**SM 37:1;O3**

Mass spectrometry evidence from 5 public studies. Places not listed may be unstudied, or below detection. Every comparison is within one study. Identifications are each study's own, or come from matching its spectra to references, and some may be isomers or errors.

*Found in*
  blood plasma (Homo sapiens)  2 studies
  whole body (Haemonchus contortus)  1 study
  MIA PaCa-2 cells (Homo sapiens)  1 study
  adrenal gland (Mus musculus)  1 study
  ear skin (Mus musculus)  1 study
  eye (Mus musculus)  1 study
  small intestine (Mus musculus)  1 study
  testis (Mus musculus)  1 study
  white adipose tissue (Mus musculus)  1 study